Putrescine-binding periplasmic protein (potF) in Rhizobium favelukesii

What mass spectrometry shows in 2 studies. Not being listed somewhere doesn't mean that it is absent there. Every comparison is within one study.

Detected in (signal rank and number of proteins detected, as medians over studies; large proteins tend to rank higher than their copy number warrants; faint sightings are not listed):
• cultured cells  no. 180 of 3300 (1 study)

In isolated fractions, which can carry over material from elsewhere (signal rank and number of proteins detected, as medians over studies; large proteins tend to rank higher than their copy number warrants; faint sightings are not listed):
• cultured cells, culture medium  no. 31 of 1000 (1 study)
• cultured cells, cytosol  no. 100 of 1800 (1 study)